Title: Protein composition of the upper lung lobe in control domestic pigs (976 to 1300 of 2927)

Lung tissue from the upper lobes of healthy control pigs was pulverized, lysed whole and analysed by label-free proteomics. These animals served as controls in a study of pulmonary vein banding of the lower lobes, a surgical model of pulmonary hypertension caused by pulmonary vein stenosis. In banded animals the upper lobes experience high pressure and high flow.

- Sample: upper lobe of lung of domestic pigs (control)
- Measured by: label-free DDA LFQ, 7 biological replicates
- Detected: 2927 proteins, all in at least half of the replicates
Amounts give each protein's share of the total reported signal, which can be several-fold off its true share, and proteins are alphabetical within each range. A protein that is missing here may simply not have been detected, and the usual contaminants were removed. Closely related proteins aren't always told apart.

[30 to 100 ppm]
Gene,Protein id,Protein name
ABI1,XP_020920563.1,abl interactor 1 isoform X13
ABLIM1,XP_020929020.1,actin-binding LIM protein 1 isoform X16
ACAA2,NP_001161110.1,"3-ketoacyl-CoA thiolase, mitochondrial"
ACADL,P79274,"Long-chain specific acyl-CoA dehydrogenase, mitochondrial"
ACADS,XP_005670765.1,"short-chain specific acyl-CoA dehydrogenase, mitochondrial isoform X1"
ACADVL,XP_005655336.1,"very long-chain specific acyl-CoA dehydrogenase, mitochondrial isoform X3"
ACOT9,XP_005673555.2,"acyl-coenzyme A thioesterase 9, mitochondrial isoform X3"
ACP1,P81693,Low molecular weight phosphotyrosine protein phosphatase
ACSS1,XP_001927148.3,"acetyl-coenzyme A synthetase 2-like, mitochondrial isoform X2"
ACY1,P37111,Aminoacylase-1
ADI1,NP_001230627.1,"1,2-dihydroxy-3-keto-5-methylthiopentene dioxygenase"
ADK,XP_003359288.1,adenosine kinase isoform X1
AFDN,XP_020941446.1,afadin isoform X5
AIF1,NP_001123422.1,allograft inflammatory factor 1
AK2,XP_020951502.1,"adenylate kinase 2, mitochondrial isoform X2"
ALCAM,XP_013837936.1,CD166 antigen isoform X2
ALDH6A1,XP_005656456.1,"methylmalonate-semialdehyde dehydrogenase , mitochondrial isoform X1"
ALDOC,XP_005657046.1,fructose-bisphosphate aldolase C isoform X1
ALOX15,P16469,Polyunsaturated fatty acid lipoxygenase ALOX15
ANK1,XP_020933972.1,ankyrin-1
ANKFY1,XP_013836683.2,rabankyrin-5 isoform X1
ANP32E,XP_020945578.1,acidic leucine-rich nuclear phosphoprotein 32 family member E isoform X1
AP1G1,XP_003481845.1,AP-1 complex subunit gamma-1 isoform X2
AP3B1,NP_001092055.1,AP-3 complex subunit beta-1
APEH,P19205,Acylamino-acid-releasing enzyme
APOA2,NP_001173223.1,apolipoprotein A-II precursor
APPL1,NP_001128438.1,DCC-interacting protein 13-alpha
ARHGEF1,XP_020950119.1,rho guanine nucleotide exchange factor 1 isoform X12
ARHGEF17,XP_003357240.3,rho guanine nucleotide exchange factor 17
ARL8B,NP_001239143.1,ADP-ribosylation factor-like protein 8B
ARMC10,NP_001231852.1,armadillo repeat-containing protein 10
ARRB1,XP_020918175.1,beta-arrestin-1 isoform X8
ASPN,XP_005662305.1,asporin isoform X1
ASRGL1,XP_003122673.2,isoaspartyl peptidase/L-asparaginase isoform X1
ATP5PF,XP_020927108.1,"ATP synthase-coupling factor 6, mitochondrial"
BLMH,XP_020923182.1,bleomycin hydrolase
BLVRA,XP_020934310.1,biliverdin reductase A
BST1,XP_003356909.2,ADP-ribosyl cyclase/cyclic ADP-ribose hydrolase 2
BUB3,XP_001928080.1,mitotic checkpoint protein BUB3 isoform X2
C7,Q9TUQ3,Complement component C7
C9,NP_001090917.1,complement component C9 precursor
CALCRL,Q8WN93,Calcitonin gene-related peptide type 1 receptor
CAPRIN1,XP_005661078.1,caprin-1
CAV2,Q2QLE2,Caveolin-2
CD109,XP_001927580.3,CD109 antigen isoform X1
CD177,XP_013844095.1,CD177 antigen
CD81,NP_001072147.1,CD81 antigen
CD9,Q8WMQ3,CD9 antigen
CD93,XP_003359965.2,complement component C1q receptor isoform X1
CELF2,XP_020919894.1,CUGBP Elav-like family member 2 isoform X3
CFI,XP_013844801.1,complement factor I
CHD4,XP_020948086.1,chromodomain-helicase-DNA-binding protein 4 isoform X2
CHI3L1,Q29411,Chitinase-3-like protein 1
CLIC2,NP_001231357.1,chloride intracellular channel protein 2
CLINT1,XP_020932552.1,clathrin interactor 1 isoform X1
CLIP1,XP_020928617.1,CAP-Gly domain-containing linker protein 1 isoform X1
CLTB,XP_020940092.1,clathrin light chain B isoform X4
CMAS,XP_003126481.1,N-acylneuraminate cytidylyltransferase
COL15A1,XP_020922253.1,collagen alpha-1(XV) chain
COPZ1,XP_001927584.1,coatomer subunit zeta-1 isoform X2
COX6C,NP_001090942.2,cytochrome c oxidase subunit 6C
CPNE1,NP_001137175.1,copine-1
CPT2,NP_001233172.1,"carnitine O-palmitoyltransferase 2, mitochondrial precursor"
CRABP1,NP_001121964.1,cellular retinoic acid-binding protein 1
CRKL,XP_003133042.1,crk-like protein
CRP,O19062,C-reactive protein
CSK,NP_001177102.1,c-src tyrosine kinase
CST3,NP_001038067.1,cystatin-C precursor
CTBP1,XP_020956533.1,C-terminal-binding protein 1 isoform X5
CTSZ,NP_001116576.1,cathepsin Z precursor
CYCS,P62895,Cytochrome c
DAG1,XP_020924419.1,dystroglycan
DBN1,XP_020940028.1,drebrin isoform X3
DCPS,Q8MIZ3,m7GpppX diphosphatase
DDT,NP_001230486.1,D-dopachrome decarboxylase
DDX6,XP_013834908.1,probable ATP-dependent RNA helicase DDX6 isoform X1
DNM1L,XP_020947723.1,dynamin-1-like protein isoform X8
DNPEP,NP_001172115.1,aspartyl aminopeptidase
DPP3,XP_020938452.1,dipeptidyl peptidase 3 isoform X3
DYNC1LI1,XP_020927201.1,cytoplasmic dynein 1 light intermediate chain 1
ECI1,NP_001272902.1,"enoyl-CoA delta isomerase 1, mitochondrial"
EIF3D,NP_001231652.1,eukaryotic translation initiation factor 3 subunit D
EIF3E,XP_020944686.1,eukaryotic translation initiation factor 3 subunit E
EIF3F,XP_020917931.1,eukaryotic translation initiation factor 3 subunit F
EIF4G2,XP_020938978.1,"eukaryotic translation initiation factor 4 gamma 2, partial"
ELANE,XP_003123034.2,neutrophil elastase
ELMO1,XP_020934899.1,engulfment and cell motility protein 1 isoform X1
EMD,XP_020936417.1,emerin isoform X2
EML4,XP_020943240.1,echinoderm microtubule-associated protein-like 4 isoform X4
EPB41,XP_020951347.1,protein 4.1 isoform X1
EPS15,XP_005665495.1,epidermal growth factor receptor substrate 15 isoform X1
ERLIN2,XP_020930230.1,erlin-2 isoform X2
ERO1A,B6CVD7,ERO1-like protein alpha
ESAM,XP_005667518.1,endothelial cell-selective adhesion molecule
ESYT2,XP_020934689.1,extended synaptotagmin-2 isoform X3
EWSR1,XP_005657399.1,RNA-binding protein EWS isoform X11
F9,NP_001157475.1,coagulation factor IX
FABP4,O97788,"Fatty acid-binding protein, adipocyte"
FAH,XP_003356696.1,fumarylacetoacetase
FAM111A,XP_020940361.1,protein FAM111A
FAM120A,XP_020943837.1,constitutive coactivator of PPAR-gamma-like protein 1 isoform X2
FARSA,XP_003123385.1,phenylalanine--tRNA ligase alpha subunit isoform X2
FHOD1,XP_013853713.2,FH1/FH2 domain-containing protein 1 isoform X4
FIS1,XP_020941922.1,mitochondrial fission 1 protein
FKBP3,NP_001231086.1,peptidyl-prolyl cis-trans isomerase FKBP3
FMOD,XP_003130153.1,fibromodulin
G3BP1,XP_020932208.1,ras GTPase-activating protein-binding protein 1 isoform X1
GCN1,XP_020928793.1,eIF-2-alpha kinase activator GCN1
GLB1,XP_020927212.1,beta-galactosidase
GLRX3,NP_001230825.1,glutaredoxin-3
GNAQ,Q2PKF4,Guanine nucleotide-binding protein G(q) subunit alpha
GNG12,XP_020948917.1,guanine nucleotide-binding protein G(I)/G(S)/G(O) subunit gamma-12 isoform X1
GNPDA1,NP_001231022.1,glucosamine-6-phosphate isomerase 1
GPLD1,XP_001925944.6,phosphatidylinositol-glycan-specific phospholipase D isoform X1
GPRC5A,XP_020947985.1,retinoic acid-induced protein 3 isoform X2
GPX3,NP_001108627.1,glutathione peroxidase 3 precursor
GSPT1,XP_020942250.1,eukaryotic peptide chain release factor GTP-binding subunit ERF3A isoform X2
GTF2I,XP_020942003.1,general transcription factor II-I isoform X6
H1-5,XP_020955494.1,histone H1.5
H3-3A,Q71LE2,Histone H3.3
HARS1,XP_003124081.1,"histidine--tRNA ligase, cytoplasmic isoform X2"
HCFC1,XP_003135533.2,host cell factor 1
HDAC1,XP_013854570.2,histone deacetylase 1
HDGFL3,XP_020954540.1,hepatoma-derived growth factor-related protein 3 isoform X1
HEBP1,Q5ISC6,Heme-binding protein 1
HEXB,Q29548,Beta-hexosaminidase subunit beta
HINT2,XP_005660263.1,"histidine triad nucleotide-binding protein 2, mitochondrial isoform X2"
HIP1,XP_020941973.1,huntingtin-interacting protein 1
HIP1R,XP_001925858.3,huntingtin-interacting protein 1-related protein
HNRNPDL,XP_020957538.1,heterogeneous nuclear ribonucleoprotein D-like isoform X2
HNRNPUL1,XP_020950075.1,heterogeneous nuclear ribonucleoprotein U-like protein 1
HOPX,Q8MJD6,Homeodomain-only protein
HSD11B1,NP_001335890.1,corticosteroid 11-beta-dehydrogenase isozyme 1 isoform 2
HSD17B14,XP_020950364.1,17-beta-hydroxysteroid dehydrogenase 14
HSD17B4,NP_999471.1,peroxisomal multifunctional enzyme type 2
HSPH1,NP_001090973.1,heat shock protein 105 kDa
HUWE1,XP_020935844.1,E3 ubiquitin-protein ligase HUWE1 isoform X8
IARS1,XP_020942644.1,"isoleucine--tRNA ligase, cytoplasmic isoform X1"
ICAM1,NP_998981.1,intercellular adhesion molecule 1 precursor
IMPA1,O77591,Inositol monophosphatase 1
IPO7,XP_013834519.2,importin-7 isoform X1
ISOC1,XP_003123949.1,isochorismatase domain-containing protein 1
IST1,XP_020949513.1,IST1 homolog isoform X1
ITGA5,XP_001925287.3,integrin alpha-5
ITGAL,NP_001038073.1,integrin alpha-L precursor
ITIH3,NP_001193278.1,inter-alpha-trypsin inhibitor heavy chain H3 precursor
IVD,NP_001161107.1,"isovaleryl-CoA dehydrogenase, mitochondrial"
KIAA1217,XP_020919888.1,sickle tail protein homolog
KPNA4,XP_020925395.1,importin subunit alpha-3 isoform X2
KRAS,XP_005653209.1,GTPase KRas isoform X2
KYAT3,XP_020945990.1,kynurenine--oxoglutarate transaminase 3 isoform X4
LANCL1,XP_020932070.1,lanC-like protein 1 isoform X2
LARS1,XP_020940620.1,"leucine--tRNA ligase, cytoplasmic"
LGALS3BP,XP_020922175.1,galectin-3-binding protein
LGMN,XP_005656508.1,legumain
LIMA1,B0KYV5,LIM domain and actin-binding protein 1
LIMD1,XP_020924297.1,LIM domain-containing protein 1
LIPA,XP_020927441.1,lysosomal acid lipase/cholesteryl ester hydrolase isoform X2
LMAN1,XP_020955529.1,protein ERGIC-53
LOC100154081,XP_020922671.1,protein NipSnap homolog 3A
LOC100511376,XP_013851337.1,E3 SUMO-protein ligase RanBP2 isoform X5
LOC100512977,XP_003129882.1,KDEL motif-containing protein 2 isoform X9
LOC100513261,XP_020936881.1,14 kDa phosphohistidine phosphatase isoform X8
LOC100513601,NP_001233171.1,"patr class I histocompatibility antigen, A-126 alpha chain-like precursor"
LOC100520680,XP_013834226.1,platelet factor 4
LOC100520923,XP_020957434.1,estradiol 17-beta-dehydrogenase 11
LOC100522130,XP_005662358.1,fumarylacetoacetate hydrolase domain-containing protein 2
LOC102162486,XP_020934513.1,putative RNA-binding protein Luc7-like 2 isoform X8
LOC102165015,XP_020950071.1,cytochrome P450 2B4-like isoform X1
LOC110255360,XP_020917985.1,interferon-induced very large GTPase 1-like
LOC110256000,XP_020922633.1,membrane primary amine oxidase-like isoform X1
LOC110260348,XP_020945718.1,glutathione S-transferase Mu 1-like isoform X2
LRG1,XP_003123119.1,leucine-rich alpha-2-glycoprotein
LTBP2,XP_020955177.1,latent-transforming growth factor beta-binding protein 2 isoform X3
LYPLA1,XP_020945028.1,acyl-protein thioesterase 1
MANF,NP_001231584.1,mesencephalic astrocyte-derived neurotrophic factor precursor
MAP1B,XP_003134080.1,microtubule-associated protein 1B isoform X1
MAP2K2,NP_001231479.1,dual specificity mitogen-activated protein kinase kinase 2
MARCO,NP_001243295.1,macrophage receptor MARCO
MAT2B,XP_020932184.1,methionine adenosyltransferase 2 subunit beta isoform X1
ME2,XP_020948951.1,"NAD-dependent malic enzyme, mitochondrial"
MGAM,XP_020934757.1,"maltase-glucoamylase, intestinal"
MGLL,XP_020923995.1,monoglyceride lipase isoform X2
MRC1,NP_001242898.1,macrophage mannose receptor 1 precursor
MTPN,XP_020934146.1,myotrophin isoform X1
MYO6,XP_020938343.1,unconventional myosin-VI isoform X9
NANS,NP_001172068.1,sialic acid synthase
NDRG1,XP_020944534.1,protein NDRG1
NDUFA4,NP_001090937.1,cytochrome c oxidase subunit NDUFA4
NHLRC2,NP_001230490.1,NHL repeat-containing protein 2
NME3,NP_001231379.1,nucleoside diphosphate kinase 3 isoform 2 precursor
NPL,Q9BEC7,N-acetylneuraminate lyase
NSF,NP_001231489.1,vesicle-fusing ATPase
NSFL1C,XP_005672864.1,NSFL1 cofactor p47 isoform X1
NUCB1,NP_001231417.1,nucleobindin-1 precursor
NUDT21,NP_001231176.1,cleavage and polyadenylation specificity factor subunit 5
OLFML1,XP_020917965.1,olfactomedin-like protein 1
OLFML3,XP_020945682.1,olfactomedin-like protein 3 isoform X2
PAFAH1B2,XP_020918538.1,platelet-activating factor acetylhydrolase IB subunit beta
PARP1,XP_003357689.2,poly polymerase 1
PCNA,NP_001278854.1,proliferating cell nuclear antigen
PDCD5,XP_005655861.2,programmed cell death protein 5
PDCD6,XP_020932592.1,programmed cell death protein 6 isoform X1
PDLIM3,Q6QGC0,PDZ and LIM domain protein 3
PGLYRP1,NP_001001260.1,peptidoglycan recognition protein 1 precursor
PLEK,XP_020943084.1,pleckstrin
PMAP23,P49930,Antibacterial peptide PMAP-23
PPM1F,XP_001926892.3,protein phosphatase 1F isoform X1
PPP1R7,NP_001230831.1,protein phosphatase 1 regulatory subunit 7
PPP2R2A,Q29090,Serine/threonine-protein phosphatase 2A 55 kDa regulatory subunit B alpha isoform
PRCP,XP_020918233.1,lysosomal Pro-X carboxypeptidase
PRKAR2B,XP_020958258.1,cAMP-dependent protein kinase type II-beta regulatory subunit
PRKG1,NP_001038039.1,cGMP-dependent protein kinase 1
PROS1,XP_020926395.1,vitamin K-dependent protein S
PSMD12,XP_003483009.1,26S proteasome non-ATPase regulatory subunit 12
PSMD14,XP_013839642.1,26S proteasome non-ATPase regulatory subunit 14
PSMD4,NP_001038000.1,26S proteasome non-ATPase regulatory subunit 4
PSMD6,XP_020924841.1,26S proteasome non-ATPase regulatory subunit 6
PSMD7,XP_020949519.1,26S proteasome non-ATPase regulatory subunit 7
PSMD9,XP_003132922.1,26S proteasome non-ATPase regulatory subunit 9
PSPC1,XP_020921077.1,paraspeckle component 1 isoform X1
PTGS1,XP_001926164.2,prostaglandin G/H synthase 1
PTK2,XP_020944500.1,focal adhesion kinase 1 isoform X21
PUF60,XP_020946104.1,poly(U)-binding-splicing factor PUF60 isoform X10
PURA,XP_013850661.1,transcriptional activator protein Pur-alpha
PURB,XP_013841261.2,transcriptional activator protein Pur-beta
QSOX1,XP_013845109.2,sulfhydryl oxidase 1
RAB10,NP_001229989.1,ras-related protein Rab-10
RAB18,XP_003357800.1,ras-related protein Rab-18 isoform X1
RASIP1,XP_003127329.3,ras-interacting protein 1
RBM39,XP_003360013.1,RNA-binding protein 39 isoform X4
RBM4,XP_020932475.1,RNA-binding protein 4 isoform X1
RBM8A,XP_005663582.1,RNA-binding protein 8A isoform X2
RCC2,XP_020951089.1,protein RCC2
RPL10,Q29195,Large ribosomal subunit protein uL16
RPL23,P62831,Large ribosomal subunit protein uL14
RPL23A,XP_003131820.1,60S ribosomal protein L23a
RPL27,A1XQU5,Large ribosomal subunit protein eL27
RPL3,Q29293,Large ribosomal subunit protein uL3
RPL4,XP_005659919.2,60S ribosomal protein L4
RPL7A,XP_020926795.1,60S ribosomal protein L7a
RPS11,NP_001230999.1,40S ribosomal protein S11
RPS6KA3,XP_020936002.1,ribosomal protein S6 kinase alpha-3 isoform X1
RRAS,XP_003356046.1,ras-related protein R-Ras
RTRAF,NP_001230423.1,UPF0568 protein C14orf166 homolog
S100A11,P31950,Protein S100-A11
S100A13,XP_020945470.1,protein S100-A13 isoform X2
S100B,XP_020938149.1,protein S100-B
SAE1,XP_003127291.1,SUMO-activating enzyme subunit 1 isoform X1
SAR1A,Q52NJ3,Small COPII coat GTPase SAR1A
SARNP,XP_003126304.1,SAP domain-containing ribonucleoprotein
SBDS,NP_001231322.1,ribosome maturation protein SBDS
SDHB,Q007T0,"Succinate dehydrogenase [ubiquinone] iron-sulfur subunit, mitochondrial"
SEC22B,XP_003484266.1,vesicle-trafficking protein SEC22b
SEPTIN10,XP_020942748.1,septin-10 isoform X1
SEPTIN4,XP_005669039.1,septin-4 isoform X4
SERBP1,XP_003127984.1,plasminogen activator inhibitor 1 RNA-binding protein isoform X1
SF1,XP_003122635.3,splicing factor 1
SFXN3,XP_020928338.1,sideroflexin-3
SH3GLB1,NP_001161893.1,endophilin-B1
SIGLEC1,XP_020932963.1,sialoadhesin isoform X2
SKP1,XP_020940420.1,S-phase kinase-associated protein 1
SLA-DQA1,NP_001123696.1,"SLA class II histocompatibility antigen, DQ haplotype D alpha chain precursor"
SLC25A11,XP_020923425.1,mitochondrial 2-oxoglutarate/malate carrier protein isoform X1
SLC25A24,NP_001186292.1,calcium-binding mitochondrial carrier protein SCaMC-1
SLC25A6,Q6QRN9,ADP/ATP translocase 3
SLC9A3R1,NP_001137196.1,Na(+)/H(+) exchange regulatory cofactor NHE-RF1
SMARCC2,XP_020948512.1,SWI/SNF complex subunit SMARCC2 isoform X11
SMC1A,XP_003135172.3,structural maintenance of chromosomes protein 1A isoform X2
SNCG,XP_013838851.1,gamma-synuclein isoform X1
SNRNP70,XP_020950368.1,U1 small nuclear ribonucleoprotein 70 kDa
SNRPD2,NP_001230582.1,small nuclear ribonucleoprotein Sm D2
SNRPD3,XP_013838560.1,small nuclear ribonucleoprotein Sm D3 isoform X1
SNTB1,XP_020944640.1,beta-1-syntrophin
SNU13,NP_001177156.1,NHP2-like protein 1
SNX12,XP_001928105.1,sorting nexin-12
SNX3,XP_020946444.1,sorting nexin-3 isoform X1
SNX5,XP_020933989.1,sorting nexin-5 isoform X1
SPTB,XP_020955035.1,"spectrin beta chain, erythrocytic"
SRC,XP_020933630.1,proto-oncogene tyrosine-protein kinase Src isoform X1
SRP72,XP_020956195.1,signal recognition particle subunit SRP72
SSB,XP_005671982.1,lupus La protein
STOML2,XP_013841770.2,"stomatin-like protein 2, mitochondrial"
STRAP,XP_003355612.1,serine-threonine kinase receptor-associated protein
STXBP1,XP_003122217.3,syntaxin-binding protein 1 isoform X2
SUGT1,XP_005668506.1,protein SGT1 homolog
SUSD2,XP_003359219.2,sushi domain-containing protein 2 isoform X2
TAP1,XP_020954029.1,antigen peptide transporter 1 isoform X1
TARDBP,XP_020950991.1,TAR DNA-binding protein 43
TCEA1,NP_001230609.1,transcription elongation factor A protein 1
THOP1,P47788,Thimet oligopeptidase
THRAP3,XP_020951588.1,thyroid hormone receptor-associated protein 3
TJP2,XP_020926625.1,tight junction protein ZO-2 isoform X6
TKFC,XP_020938600.1,triokinase/FMN cyclase
TMED7,NP_001189469.1,transmembrane emp24 domain-containing protein 7 precursor
TMED9,XP_003123722.1,transmembrane emp24 domain-containing protein 9
TMOD1,XP_020922018.1,tropomodulin-1
TMPO,NP_001335683.1,thymopoietin
TOP2B,NP_001245315.1,DNA topoisomerase 2-beta
TPD52L2,XP_020933264.1,tumor protein D54 isoform X4
TPP2,XP_020921548.1,tripeptidyl-peptidase 2 isoform X7
TRA2B,XP_020924292.1,transformer-2 protein homolog beta isoform X2
TRIM21,XP_005656678.2,E3 ubiquitin-protein ligase TRIM21 isoform X1
TST,XP_005663867.1,thiosulfate sulfurtransferase isoform X2
TTLL12,XP_020948755.1,tubulin--tyrosine ligase-like protein 12
TUBA4A,XP_001928370.3,tubulin alpha-4A chain
TXNRD1,NP_999319.2,"thioredoxin reductase 1, cytoplasmic"
U2AF1,XP_020926707.1,splicing factor U2AF 35 kDa subunit isoform X1
UBA2,XP_020953198.1,SUMO-activating enzyme subunit 2
UBE2I,XP_020941364.1,SUMO-conjugating enzyme UBC9 isoform X2
UBE2L3,NP_001172062.1,ubiquitin-conjugating enzyme E2 L3
UBQLN1,XP_020920317.1,ubiquilin-1 isoform X1
UBR4,XP_020951123.1,E3 ubiquitin-protein ligase UBR4
UFM1,XP_020920924.1,ubiquitin-fold modifier 1 isoform X2
UMPS,XP_020926912.1,uridine 5-monophosphate synthase
UNC45A,XP_005653559.1,protein unc-45 homolog A isoform X2
UPP1,XP_020934449.1,uridine phosphorylase 1
UQCRB,NP_001172101.1,ubiquinol-cytochrome c reductase binding protein
VAPA,XP_020951713.1,vesicle-associated membrane protein-associated protein A isoform X2
VAPB,A5GFS8,Vesicle-associated membrane protein-associated protein B
VARS1,NP_001182307.1,valine--tRNA ligase
VPS26A,XP_005657447.1,vacuolar protein sorting-associated protein 26A isoform X3
WASF2,XP_020948971.1,wiskott-Aldrich syndrome protein family member 2 isoform X1
XPNPEP1,XP_005671503.1,xaa-Pro aminopeptidase 1 isoform X3
YAP1,XP_020918365.1,transcriptional coactivator YAP1